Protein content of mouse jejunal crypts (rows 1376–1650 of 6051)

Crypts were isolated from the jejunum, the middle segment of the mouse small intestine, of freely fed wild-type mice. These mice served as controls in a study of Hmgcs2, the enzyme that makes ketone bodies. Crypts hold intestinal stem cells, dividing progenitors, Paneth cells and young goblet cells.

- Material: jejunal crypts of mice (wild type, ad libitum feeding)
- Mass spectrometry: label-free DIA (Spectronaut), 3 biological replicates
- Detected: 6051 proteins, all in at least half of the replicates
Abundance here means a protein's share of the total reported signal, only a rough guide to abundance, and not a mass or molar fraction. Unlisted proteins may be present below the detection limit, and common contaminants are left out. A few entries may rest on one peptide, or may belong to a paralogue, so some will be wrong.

Gene,Protein id,Share (%),Found in
Hdgf,P51859,0.012,3/3
Tpd52l2,Q9CYZ2,0.012,3/3
Senp8,Q9D2Z4,0.012,3/3
Eml4,Q3UMY5,0.012,3/3
Tmem11,Q8BK08,0.012,3/3
Pcnp,Q6P8I4,0.012,3/3
Gimap4,Q99JY3,0.012,3/3
As3mt,Q91WU5,0.012,3/3
Nudt21,Q9CQF3,0.012,3/3
Tmem70,Q921N7,0.012,3/3
Pafah1b1,P63005,0.012,3/3
Pnpo,Q91XF0,0.012,3/3
Slc27a2,O35488,0.012,3/3
Kntc1,Q8C3Y4,0.012,3/3
Cnot8,Q9D8X5,0.012,3/3
Mrps5,Q99N87,0.012,3/3
Sec63,Q8VHE0,0.012,3/3
Man2a1,P27046,0.012,3/3
Man1a1,P45700,0.012,3/3
Stim1,P70302,0.012,3/3
Ethe1,Q9DCM0,0.012,3/3
Srrm1,Q52KI8,0.012,3/3
Gtf2i,Q9ESZ8,0.012,3/3
Nfu1,Q9QZ23,0.012,3/3
Paics,Q9DCL9,0.012,3/3
Ndufb6,Q3UIU2,0.012,3/3
Stoml2,Q99JB2,0.012,3/3
Polr2c,P97760,0.012,3/3
Vcpip1,Q8CDG3,0.012,3/3
Emc8,O70378,0.012,3/3
Usp19,Q3UJD6,0.011,3/3
Ces2a,Q8QZR3,0.011,3/3
Yme1l1,O88967,0.011,3/3
Polr2b,Q8CFI7,0.011,3/3
Drg1,P32233,0.011,3/3
Nmes1,Q810Q5,0.011,3/3
Ddi2,A2ADY9,0.011,3/3
Nup133,Q8R0G9,0.011,3/3
Tmem86b,Q497J1,0.011,2/3
Mrpl44,Q9CY73,0.011,3/3
Psmd12,Q9D8W5,0.011,3/3
Tpm1,P58771,0.011,3/3
Eif2s2,Q99L45,0.011,3/3
Kif23,E9Q5G3,0.011,3/3
Rmdn3,Q3UJU9,0.011,3/3
Luc7l2,Q7TNC4,0.011,3/3
Capn13,Q3UW68,0.011,3/3
Nfib,P97863,0.011,3/3
Casp8,O89110,0.011,3/3
Ebp,P70245,0.011,3/3
Afdn,Q9QZQ1,0.011,3/3
Pgp,Q8CHP8,0.011,3/3
Iqgap2,Q3UQ44,0.011,3/3
Ace,P09470,0.011,3/3
Tmem126a,Q9D8Y1,0.011,3/3
Mettl8,A2AUU0,0.011,3/3
Yes1,Q04736,0.011,3/3
Nectin2,P32507,0.011,3/3
Gsdmd,Q9D8T2,0.011,3/3
Gcsh,Q91WK5,0.011,3/3
Nup35,Q8R4R6,0.011,3/3
Dap3,Q9ER88,0.011,3/3
Pmpcb,Q9CXT8,0.011,3/3
Mrpl40,Q9Z2Q5,0.011,3/3
Prrc2c,Q3TLH4,0.011,3/3
Derl2,Q8BNI4,0.011,3/3
Gna13,P27601,0.011,3/3
Mrpl38,Q8K2M0,0.011,3/3
Srp14,P16254,0.011,3/3
Tcea1,P10711,0.011,3/3
Rap1b,Q99JI6,0.011,3/3
Ddx42,Q810A7,0.011,3/3
Clptm1,Q8VBZ3,0.011,3/3
Psmc6,P62334,0.011,3/3
Cox17,P56394,0.011,3/3
Pc,Q05920,0.011,3/3
Edf1,Q9JMG1,0.011,3/3
Tfam,P40630,0.011,3/3
Lsm2,O35900,0.011,3/3
Lyn,P25911,0.011,3/3
Dennd11,Q3UHG7,0.011,3/3
Plxnb2,B2RXS4,0.011,3/3
Sec13,Q9D1M0,0.011,3/3
Armc10,Q9D0L7,0.011,3/3
Hnrnpul1,Q8VDM6,0.011,3/3
Mrps34,Q9JIK9,0.011,3/3
Sf3b5,Q923D4,0.011,3/3
Fastkd5,Q7TMV3,0.011,3/3
Psmb5,O55234,0.011,3/3
Tamm41,Q3TUH1,0.011,3/3
Mrps22,Q9CXW2,0.011,3/3
Plin3,Q9DBG5,0.011,3/3
Nup50,Q9JIH2,0.011,3/3
Pnpt1,Q8K1R3,0.011,3/3
Adissp,Q9D1K7,0.011,3/3
Rbm10,Q99KG3,0.011,3/3
Odr4,Q4PJX1,0.011,3/3
Snx12,O70493,0.011,3/3
Hdgfl2,Q3UMU9,0.011,3/3
Dbnl,Q62418,0.011,3/3
Isyna1,Q9JHU9,0.011,3/3
Emc2,Q9CRD2,0.011,3/3
Echdc1,Q9D9V3,0.011,3/3
Cdk1,P11440,0.011,3/3
Dis3,Q9CSH3,0.011,3/3
Bcas2,Q9D287,0.011,3/3
Sbds,P70122,0.011,3/3
Abca3,Q8R420,0.011,3/3
Nmt1,O70310,0.011,3/3
Timm23,Q9WTQ8,0.011,3/3
Sqor,Q9R112,0.011,3/3
Auh,Q9JLZ3,0.011,3/3
Sae1,Q9R1T2,0.011,3/3
Nit2,Q9JHW2,0.011,3/3
Chga,P26339,0.011,3/3
Rdh11,Q9QYF1,0.011,3/3
Mrpl13,Q9D1P0,0.011,3/3
C1galt1,Q9JJ06,0.011,3/3
Akap1,O08715,0.011,3/3
Eny2,Q9JIX0,0.011,3/3
Nampt,Q99KQ4,0.011,3/3
Fndc3a,Q8BX90,0.011,3/3
P01746,P01746,0.011,3/3
Cdc73,Q8JZM7,0.011,3/3
Arl8b,Q9CQW2,0.011,3/3
Pdxk,Q8K183,0.011,3/3
Aldh16a1,Q571I9,0.011,3/3
Apbb1ip,Q8R5A3,0.011,3/3
Lrp1,Q91ZX7,0.011,3/3
Znf326,O88291,0.011,3/3
Gng5,Q80SZ7,0.011,3/3
Itpa,Q9D892,0.011,3/3
Ubfd1,Q78JW9,0.011,3/3
Pithd1,Q8BWR2,0.011,3/3
Dazap1,Q9JII5,0.011,3/3
Ddx49,Q4FZF3,0.011,3/3
Galnt4,O08832,0.011,3/3
Tars2,Q3UQ84,0.011,3/3
Ugp2,Q91ZJ5,0.011,3/3
Tomm22,Q9CPQ3,0.011,3/3
Ctsc,P97821,0.011,3/3
Septin7,O55131,0.011,3/3
Msra,Q9D6Y7,0.011,3/3
Mdp1,Q9D967,0.011,3/3
Top2a,Q01320,0.011,3/3
Dsc2,P55292,0.011,3/3
Ptgr3,Q8BGC4,0.011,3/3
Letm1,Q9Z2I0,0.011,3/3
Stat1,P42225,0.011,3/3
Myg1,Q9JK81,0.011,3/3
Gsdmc2,Q2KHK6,0.011,3/3
Xpo1,Q6P5F9,0.01,3/3
Septin1,P42209,0.01,2/3
Dnajc11,Q5U458,0.01,3/3
Dis3l,Q8C0S1,0.01,3/3
Ugt1a7,Q6ZQM8,0.01,3/3
Golga5,Q9QYE6,0.01,3/3
Ndufab1,Q9CR21,0.01,3/3
Lpcat3,Q91V01,0.01,3/3
Aup1,P70295,0.01,3/3
Plekha7,Q3UIL6,0.01,3/3
Pars2,Q8CFI5,0.01,3/3
Emg1,O35130,0.01,3/3
Ap2a2,P17427,0.01,3/3
Ivns1abp,Q920Q8,0.01,3/3
Nucks1,Q80XU3,0.01,3/3
Fnbp1l,Q8K012,0.01,3/3
Atp6v1f,Q9D1K2,0.01,3/3
Ttll10,A4Q9F3,0.01,3/3
Serbp1,Q9CY58,0.01,3/3
Mttp,O08601,0.01,3/3
Mpst,Q99J99,0.01,3/3
Pon2,Q62086,0.01,3/3
Smarcc1,P97496,0.01,3/3
Mrpl37,Q921S7,0.01,3/3
Clic1,Q9Z1Q5,0.01,3/3
Dnmt1,P13864,0.01,3/3
Coro1c,Q9WUM4,0.01,3/3
Clybl,Q8R4N0,0.01,3/3
Habp2,Q8K0D2,0.01,3/3
Lrba,Q9ESE1,0.01,3/3
Guca2a,P33680,0.01,3/3
Kyat3,Q71RI9,0.01,3/3
Cst3,P21460,0.01,3/3
Galk2,Q68FH4,0.01,3/3
Slc25a12,Q8BH59,0.01,3/3
Klk1,P15947,0.01,3/3
Ndufa6,Q9CQZ5,0.01,3/3
Hexb,P20060,0.01,3/3
Tmed3,Q78IS1,0.01,3/3
Bak1,O08734,0.01,3/3
Lamp1,P11438,0.01,3/3
Atxn7l3b,Q3UD01,0.01,3/3
Cth,Q8VCN5,0.01,3/3
Elob,P62869,0.01,3/3
Pgrmc2,Q80UU9,0.01,3/3
Naga,Q9QWR8,0.01,3/3
Copg2,Q9QXK3,0.01,3/3
Fam234a,Q8C0Z1,0.01,3/3
Gatd1,Q8BFQ8,0.01,3/3
Slc25a20,Q9Z2Z6,0.01,3/3
Psmd9,Q9CR00,0.01,3/3
Acot8,P58137,0.01,3/3
Psme2,P97372,0.01,3/3
Smc3,Q9CW03,0.01,3/3
Ubap2l,Q80X50,0.01,3/3
Dhfr,P00375,0.01,3/3
Cse1l,Q9ERK4,0.01,3/3
Ube2l3,P68037,0.01,3/3
H2-D1,P01899,0.01,3/3
Nudcd2,Q9CQ48,0.01,3/3
Pcyox1,Q9CQF9,0.01,3/3
Vps29,Q9QZ88,0.01,3/3
Enpep,P16406,0.01,3/3
St14,P56677,0.01,3/3
Chpt1,Q8C025,0.01,3/3
Sort1,Q6PHU5,0.01,3/3
Aldh1l1,Q8R0Y6,0.01,3/3
Galm,Q8K157,0.01,3/3
Dync1li1,Q8R1Q8,0.01,3/3
Mob2,Q8VI63,0.01,3/3
Prkaa1,Q5EG47,0.01,3/3
Xdh,Q00519,0.01,3/3
Mccc2,Q3ULD5,0.0099,3/3
Bphl,Q8R164,0.0099,3/3
Nop10,Q9CQS2,0.0099,3/3
Pof1b,Q8K4L4,0.0099,3/3
Utp18,Q5SSI6,0.0099,3/3
Acat2,Q8CAY6,0.0099,3/3
Gtpbp4,Q99ME9,0.0099,3/3
Hibadh,Q99L13,0.0099,3/3
Tbl2,Q9R099,0.0099,3/3
Ndufa1,O35683,0.0099,3/3
Ttc39b,Q8BYY4,0.0099,3/3
Pak1ip1,Q9DCE5,0.0099,3/3
Rad21,Q61550,0.0098,3/3
Skic8,Q9ERF3,0.0098,3/3
Cryl1,Q99KP3,0.0098,3/3
Cars1,Q9ER72,0.0098,3/3
Sf3b4,Q8QZY9,0.0098,3/3
Ush1c,Q9ES64,0.0098,3/3
Mrps30,Q9D0G0,0.0098,3/3
Prpf3,Q922U1,0.0098,3/3
Cox6a1,P43024,0.0098,3/3
Tra2a,Q6PFR5,0.0098,3/3
Tapbp,Q9R233,0.0098,3/3
Znf706,Q9D115,0.0098,3/3
Edc4,Q3UJB9,0.0098,3/3
Prps2,Q9CS42,0.0098,3/3
Mical1,Q8VDP3,0.0098,3/3
Arfgap3,Q9D8S3,0.0097,3/3
Slc35a3,Q8R1T4,0.0097,3/3
Sf3a3,Q9D554,0.0097,3/3
Cfap20,Q8BTU1,0.0097,3/3
Abcf2,Q99LE6,0.0097,3/3
Parp1,P11103,0.0097,3/3
Tagln,P37804,0.0097,3/3
Nop2,Q922K7,0.0097,3/3
Vps16,Q920Q4,0.0097,3/3
Arf6,P62331,0.0097,3/3
Osbp,Q3B7Z2,0.0097,3/3
Cda,P56389,0.0097,3/3
Acad10,Q8K370,0.0097,3/3
Slc35a2,Q9R0M8,0.0096,3/3
Mia2,Q91ZV0,0.0096,3/3
Dkc1,Q9ESX5,0.0096,3/3
Ftsj3,Q9DBE9,0.0096,3/3
Ap2a1,P17426,0.0096,3/3
Myo1b,P46735,0.0096,3/3
Cab39,Q06138,0.0096,3/3
Ptpn3,A2ALK8,0.0096,2/3
Gale,Q8R059,0.0096,3/3
Marchf5,Q3KNM2,0.0096,3/3
Arhgef16,Q3U5C8,0.0096,3/3
Cib1,Q9Z0F4,0.0096,3/3